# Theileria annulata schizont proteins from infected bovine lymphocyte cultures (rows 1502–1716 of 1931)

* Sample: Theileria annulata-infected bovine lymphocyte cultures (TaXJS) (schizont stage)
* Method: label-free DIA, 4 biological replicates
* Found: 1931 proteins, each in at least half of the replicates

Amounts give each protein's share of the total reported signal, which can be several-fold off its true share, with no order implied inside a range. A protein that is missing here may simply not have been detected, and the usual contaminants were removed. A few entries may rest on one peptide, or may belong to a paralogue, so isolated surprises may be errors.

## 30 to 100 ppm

| Symbol | Protein id | Protein name |
| --- | --- | --- |
| TA02905 | Q4UHJ3 | Trimethylguanosine synthase |
| TA03625 | Q4UCH3 | Uncharacterized protein |
| TA03630 | Q4UCH2 | Cyclin-dependent kinases regulatory subunit |
| TA03635 | Q4UCH1 | Pre-mRNA-splicing factor 38 |
| TA04030 | Q4UC97 | ER lumen protein retaining receptor 1, putative |
| TA04495 | Q4UC14 | Cytosolic Fe-S cluster assembly factor NUBP1 homolog |
| TA04580 | Q4UBZ7 | Calcium load-activated calcium channel |
| TA04975 | Q4UCV7 | General transcription and DNA repair factor IIH subunit TFB5 |
| TA05185 | Q4UBN0 | Uncharacterized protein |
| TA05560 | Q4UAT2 | Theileria-specific sub-telomeric protein, SVSP family, putative |
| TA05795 | Q4UI02 | Zinc finger protein |
| TA05865 | Q4UI15 | RNA binding protein, putative |
| TA05915 | Q4UI24 | Oxidoreductase, putative |
| TA06040 | Q4UI47 | H/ACA ribonucleoprotein complex subunit |
| TA06430 | Q4UIB7 | Condensin complex subunit 1 C-terminal domain-containing protein |
| TA06610 | Q4UIF1 | Autophagy protein, putative |
| TA06840 | Q4UHT9 | Uncharacterized protein |
| TA07010 | Q4UHX3 | Uncharacterized protein |
| TA07260 | Q4UA91 | STAG domain-containing protein |
| TA07320 | Q4UA81 | (Mago nashi homologue) sex determination protein, putative |
| TA07470 | Q4UA53 | Thioredoxin domain-containing protein |
| TA07475 | Q4UA52 | SfiI-subtelomeric related protein family member, putative |
| TA07645 | Q4UA20 | RNA polymerase II-associated protein 1 C-terminal domain-containing protein |
| TA08280 | Q4UAJ6 | Integral membrane protein |
| TA08840 | Q4U9F4 | non-specific serine/threonine protein kinase |
| TA08860 | Q4U9F0 | Uncharacterized protein |
| TA09215 | Q4UAG4 | Maspardin |
| TA09395 | Q4UAC8 | Small heat-shock (HSP) protein, putative |
| TA09910 | Q4U8P5 | Endopeptidase (CLP homologue) ATP-binding chain, putative |
| TA10020 | Q4U8R5 | Integral membrane protein |
| TA10350 | Q4U8X4 | N-acetyltransferase domain-containing protein |
| TA10635 | Q4U926 | ATPase |
| TA11010 | Q4U994 | Threonylcarbamoyladenosine tRNA methylthiotransferase |
| TA11240 | Q4U8J8 | Uncharacterized protein |
| TA11955 | Q4UDS0 | Uncharacterized protein |
| TA12730 | Q4UE60 | Uncharacterized protein |
| TA13825 | Q4UEQ9 | Uncharacterized protein |
| TA14020 | Q4UEU5 | TLDc domain-containing protein |
| TA14425 | Q4UF17 | Transducin-like G-protein beta, putative |
| TA15540 | Q4UFJ7 | Uncharacterized protein |
| TA15655 | Q4UFL8 | C3H1-type domain-containing protein |
| TA15740 | Q4UFN3 | peptidylprolyl isomerase |
| TA15970 | Q4UFS5 | protein-serine/threonine phosphatase |
| TA16210 | Q4UIS3 | Uncharacterized protein |
| TA16470 | Q4UIW9 | Uncharacterized protein |
| TA16590 | Q4UIZ1 | Inositol phosphatase, putative |
| TA16695 | Q4UJ10 | Serine/threonine protein kinase, putative |
| TA16815 | Q4UIK1 | Transcriptional repressor TCF25 |
| TA18075 | Q4UB36 | PHD-type domain-containing protein |
| TA18085 | Q4UB34 | Uncharacterized protein |
| TA18235 | Q4UB06 | Uncharacterized protein |
| TA18470 | Q4UAW2 | Serine/threonine-protein kinase, putative |
| TA19290 | Q4UGD1 | Small-subunit processome Utp12 domain-containing protein |
| TA19590 | Q4UGI3 | T-cell activation-related wd repeat protein, putative |
| TA20095 | Q4UHD7 | Tashat2 protein |
| TA20175 | Q4UHC2 | DEAD-box helicase, putative |
| TA20235 | Q4UHB0 | Uncharacterized protein |
| TA20730 | Q4UH11 | MutS domain II, putative |
| TA21085 | Q4UGT9 | Uncharacterized protein |
| TA21245 | Q4UGQ8 | Cytochrome b-c1 complex subunit 8 |
| TA21365 | Q4UGN4 | Hydroxyacylglutathione hydrolase, putative |
| Tams1 | A0A090A0V1 | Merozoite-piroplasm surface antigen |
| TAT_000008200 | A0A3B0MEI8 | Uncharacterized protein |
| TAT_000011200 | A0A3B0MPJ3 | Sin-like protein conserved region containing protein, putative |
| TAT_000012600 | A0A3B0MHF2 | ABC1 family protein, putative |
| TAT_000015800 | A0A3B0MHI2 | Protein transport protein sec24-like, putative |
| TAT_000022900 | A0A3B0MHQ9 | Uncharacterized protein |
| TAT_000024100 | A0A3B0MIK7 | Beta-lactamase superfamily domain containing protein, putative |
| TAT_000025400 | A0A3B0MX84 | Kinetochore protein NDC80 |
| TAT_000027400 | A0A3B0MXA3 | VHS domain-containing protein |
| TAT_000027600 | A0A3B0MET8 | Cell-traversal protein for ookinetes and sporozoites domain-containing protein |
| TAT_000028000 | A0A3B0MIN0 | Rna-associated protein, putative |
| TAT_000035600 | A0A3B0MXF7 | ELM2 domain containing protein, putative |
| TAT_000039500 | A0A3B0MIZ3 | Uncharacterized protein |
| TAT_000041000 | A0A3B0MFW6 | ATP-dependent RNA helicase |
| TAT_000043300 | A0A3B0MJI6 | WW domain binding protein 11, putative |
| TAT_000048900 | A0A3B0MXT0 | FHA domain protein, putative |
| TAT_000050100 | A0A3B0MFC3 | Exosome complex exonuclease rrp44, putative |
| TAT_000063000 | A0A3B0MJM5 | U5 snRNP-specific component (DIM1 homologue), putative |
| TAT_000065900 | A0A3B0MJV5 | Replication termination factor 2 |
| TAT_000067600 | A0A3B0MFQ8 | Ribosomal protein L15, putative |
| TAT_000079500 | A0A3B0MGS7 | Recombinational repair (RAD54 homologue) protein |
| TAT_000083000 | A0A3B0MRK4 | Ubiquitin-conjugating enzyme E2 (RUB1 homologue), putative |
| TAT_000101200 | A0A3B0MS15 | J domain-containing protein |
| TAT_000103000 | A0A3B0N4Z3 | Uncharacterized protein |
| TAT_000109200 | A0A3B0MYQ6 | NAD(+) kinase |
| TAT_000112600 | A0A3B0ML22 | Ribosomal protein L23 (Or L25), putative |
| TAT_000113200 | A0A3B0MVU5 | Ubiquitin-fusion degradation pathway component, UFD1 homologue, putative |
| TAT_000113800 | A0A3B0MHU0 | acylphosphatase |
| TAT_000147800 | A0A3B0MN94 | Uncharacterized protein |
| TAT_000149600 | A0A3B0MLZ8 | Histone-binding protein RBBP4 or subunit C of CAF1 complex/WD domain, G-beta repeat, putative |
| TAT_000152300 | A0A3B0MNF8 | Uncharacterized protein |
| TAT_000166900 | A0A3B0MLL0 | Organic solute transporter Ostalpha, putative |
| TAT_000172700 | A0A3B0N7T1 | Uncharacterized protein |
| TAT_000173900 | A0A3B0MM29 | Translation initiation factor SUI1, putative |
| TAT_000175500 | A0A3B0N8J7 | Pre-mRNA splicing factor (PRP17 homologue), putative |
| TAT_000181500 | A0A3B0MQ06 | Ribosomal RNA-processing protein 7 (RRP7), putative |
| TAT_000184900 | A0A3B0MQ27 | Syntaxin 5, putative |
| TAT_000189300 | A0A3B0MQ72 | Uncharacterized protein |
| TAT_000190900 | A0A3B0NC85 | Uncharacterized protein |
| TAT_000202700 | A0A3B0MPB8 | Nima-related protein kinase, putative |
| TAT_000203900 | A0A3B0MRW8 | Uncharacterized protein |
| TAT_000207700 | A0A3B0NCY6 | Zinc finger-like regulatory protein, putative |
| TAT_000211200 | A0A3B0MX82 | Uncharacterized protein |
| TAT_000219600 | A0A3B0MQI1 | V-type proton ATPase subunit H |
| TAT_000223900 | A0A3B0MQP6 | Uncharacterized protein |
| TAT_000234600 | A0A3B0MUG0 | Thioredoxin-like protein, putative |
| TAT_000235800 | A0A3B0MQY7 | DEAD-box (RNA) helicase, putative |
| TAT_000236800 | A0A3B0MQZ9 | RNA 3-terminal phosphate cyclase like-protein, putative |
| TAT_000241900 | A0A3B0NE81 | Cysteine proteinase, tacP, putative |
| TAT_000248800 | A0A3B0MYS8 | WD domain, G-beta repeat |
| TAT_000249900 | A0A3B0NEF1 | Uncharacterized protein |
| TAT_000253200 | A0A3B0N6T8 | DEAD-box family helicase, putative |
| TAT_000254000 | A0A3B0MTJ7 | Uncharacterized protein |
| TAT_000255700 | A0A3B0N4T2 | Alkyl transferase |
| TAT_000256500 | A0A3B0MVW1 | Phosphatidylinositol-4-phosphate (PIP) 5-kinase, putative |
| TAT_000257100 | A0A3B0NG74 | ATP-dependent RNA helicase |
| TAT_000258300 | A0A3B0NCI2 | Proteasome subunit beta |
| TAT_000258700 | A0A3B0MUW1 | DUF726-domain-containing protein |
| TAT_000262800 | A0A3B0MV93 | Uncharacterized protein |
| TAT_000264200 | A0A3B0N743 | Uncharacterized protein |
| TAT_000270600 | A0A3B0MTZ2 | Integral membrane protein |
| TAT_000273700 | A0A3B0MTW4 | Hypothtical protein |
| TAT_000284500 | A0A3B0ND66 | Eukaryotic translation initiation factor 5, putative |
| TAT_000285100 | A0A3B0MU84 | W2 domain-containing protein |
| TAT_000286700 | A0A3B0NEV2 | Eb1 protein homologue, putative |
| TAT_000288600 | A0A3B0NC50 | Zinc-transport protein, putative |
| TAT_000308800 | A0A3B0NJ59 | Serine/threonine kinase, putative |
| TAT_000311500 | A0A3B0NHL4 | SfiI-subtelomeric related protein family member |
| TAT_000314900 | A0A3B0NJH5 | Haemolysin-III related, putative |
| TAT_000315200 | A0A3B0NCU3 | Armadillo/beta-catenin-like repeat |
| TAT_000318900 | A0A3B0MVG3 | Peptide chain release factor, putative |
| TAT_000319700 | A0A3B0NJR8 | Vesicle transport (Sec1 family) protein, putative |
| TAT_000321600 | A0A3B0N512 | B-box zinc finger containing protein, putative |
| TAT_000326600 | A0A3B0NB54 | aminoacyl-tRNA hydrolase |
| TAT_000330900 | A0A3B0MVS0 | tyrosine--tRNA ligase |
| TAT_000335600 | A0A3B0MY91 | Uncharacterized protein |
| TAT_000342400 | A0A3B0NIF4 | Uncharacterized protein |
| TAT_000342500 | A0A3B0MZU1 | OST-HTH Associated domain containing protein, putative |
| TAT_000343300 | A0A3B0NGU8 | Metallopeptidase, putative |
| TAT_000350900 | A0A3B0NKP6 | Non-canonical E2 ubiquitin-conjugating enzyme C-terminal domain-containing protein |
| TAT_000361300 | A0A3B0MWZ8 | Uncharacterized protein |
| TAT_000362700 | A0A3B0MYH6 | Maf-like protein, putative |
| TAT_000363600 | A0A3B0N0Q5 | tRNA-splicing endonuclease, SEN1 homologue, putative |
| TAT_000364700 | A0A3B0NEK0 | YEATS family, putative |
| TAT_000367200 | A0A3B0NAG2 | S27 ribosomal protein, putative |
| TAT_000367400 | A0A3B0MZ01 | Nucleoside diphosphate hydrolase, putative |
| TAT_000367500 | A0A3B0N0G0 | SAC3/GANP/Nin1/mts3/eIF-3 p25 family, putative |
| TAT_000368600 | A0A3B0MYT3 | GYF domain-containing protein |
| TAT_000374300 | A0A3B0NIA0 | Alpha/beta hydrolase family |
| TAT_000376700 | A0A3B0NGT0 | Uncharacterized protein |
| TAV_000056500 | A0A3B0MJL9 | Eukaryotic rRNA processing protein EBP2, putative |

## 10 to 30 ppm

| Gene | Protein id | Name |
| --- | --- | --- |
| TA04165 | Q4UC73 | Uncharacterized protein |
| TA04315 | Q4UCW9 | RING-type domain-containing protein |
| TA04475 | Q4UC17 | B30.2/SPRY domain-containing protein |
| TA05400 | Q4UCS4 | Integral membrane protein |
| TA05550 | Q4UAT0 | Theileria-specific sub-telomeric protein, SVSP family, putative |
| TA06085 | Q4UHP3 | Eukaryotic translation initiation factor 2A |
| TA07480 | Q4UA51 | Uncharacterized protein |
| TA07485 | Q4UA50 | AMMECR1 domain-containing protein |
| TA08820 | Q4U9F6 | RING-type domain-containing protein |
| TA08980 | Q4U9C9 | CRAL/TRIO domain containing protein, putative |
| TA09785 | Q4U8D1 | Theileria-specific sub-telomeric protein, SVSP family member, putative |
| TA10105 | Q4U8S9 | DUF155 domain-containing protein |
| TA10145 | Q4U8T7 | SAC3/GANP/THP3 conserved domain-containing protein |
| TA10775 | Q4U951 | HesB family member, putative |
| TA12395 | Q4UDZ9 | RAP domain-containing protein |
| TA12405 | Q4UE01 | RRM domain-containing protein |
| TA12685 | Q4UE53 | ABC1-related protein, putative |
| TA15920 | Q4UFR5 | RNA binding protein (Nil per os homologue), putative |
| TA17480 | Q4UD62 | Conserved Theileria-specific sub-telomeric protein, SVSP family, putative |
| TA18695 | Q4UBE9 | Ubiquitin-like protein, putative |
| TA18735 | Q4UBE1 | E3 UFM1-protein ligase 1 homolog |
| TA19465 | Q4UGG1 | CNH domain-containing protein |
| TA19500 | Q4UGG7 | DNA-directed RNA polymerase ii, putative |
| TA20875 | Q4UGY0 | Uncharacterized protein |
| TA21420 | Q4UGM3 | RNA binding protein, putative |
| TAT_000009800 | A0A3B0MT41 | Poly(A) polymerase |
| TAT_000013200 | A0A3B0MFM5 | Uncharacterized protein |
| TAT_000028200 | A0A3B0MTN2 | RNA-binding protein, putative |
| TAT_000046100 | A0A3B0MFX8 | Dihydrofolate synthase/folylpolyglutamate synthase, putative |
| TAT_000049300 | A0A3B0MX81 | U4/u6 small nuclear ribonucleoprotein, putative |
| TAT_000055700 | A0A3B0MUF1 | Transcription elongation factor, putative |
| TAT_000078200 | A0A3B0MYL9 | Nuclear protein Es2, putative |
| TAT_000099900 | A0A3B0MGK7 | Vps53-like, N-terminal, putative |
| TAT_000100200 | A0A3B0MNS4 | Mitochondrial import inner membrane translocase subunit TIM50 |
| TAT_000110700 | A0A3B0MHP5 | RING-type E3 ubiquitin transferase |
| TAT_000116600 | A0A3B0MK61 | U1 small nuclear ribonucleoprotein C |
| TAT_000145700 | A0A3B0N4Y2 | Acyl carrier protein |
| TAT_000147100 | A0A3B0N8F2 | Kinetochore protein SPC25 |
| TAT_000150200 | A0A3B0N3R9 | Snf7, putative |
| TAT_000158500 | A0A3B0MNP0 | Uncharacterized protein |
| TAT_000166300 | A0A3B0N457 | Chromatin assembly factor 1 subunit A, putative |
| TAT_000168500 | A0A3B0N7L5 | Mediator of RNA polymerase II transcription subunit 14 |
| TAT_000175200 | A0A3B0N1B7 | Catenin-beta-like, Arm-motif containing nuclear, putative |
| TAT_000182300 | A0A3B0N1R0 | Uncharacterized protein |
| TAT_000202800 | A0A3B0MRV9 | Uncharacterized protein |
| TAT_000205900 | A0A3B0MXN9 | Uncharacterized protein |
| TAT_000207600 | A0A3B0MQ79 | Arginine N-methyltransferase, putative |
| TAT_000259200 | A0A3B0MT12 | Deaminase, putative |
| TAT_000260400 | A0A3B0NE78 | RAVE protein 1 C terminal, putative |
| TAT_000274800 | A0A3B0MTV3 | Sec1 family protein, putative |
| TAT_000277700 | A0A3B0NEP4 | Theileria-specific conserved protein, putative |
| TAT_000284800 | A0A3B0N5J0 | Uncharacterized protein |
| TAT_000301100 | A0A3B0MUT7 | Lysophospholipase-like protein, putative |
| TAT_000302000 | A0A3B0NH27 | Integral membrane protein, putative |
| TAT_000302200 | A0A3B0N3S5 | Ubiquitin-like domain-containing protein |
| TAT_000312600 | A0A3B0MWI8 | ClpB protein, putative |
| TAT_000312700 | A0A3B0MZM9 | AP2 domain containing protein, putative |
| TAT_000315500 | A0A3B0MZT9 | Uncharacterized protein |
| TAT_000329300 | A0A3B0ND78 | Ribosomal RNA methyltransferase (FtsJ homologue), putative |
| TAT_000331400 | A0A3B0MY57 | Uncharacterized protein |
| TAT_000336800 | A0A3B0NBI2 | 60S ribosome subunit biogenesis protein NIP7 homolog |
| TAT_000348400 | A0A3B0N9D6 | Mitochondrial carrier protein, putative |
| TAT_000373000 | A0A3B0NF30 | Microtubule-associated protein (YTM1 homologue), putative |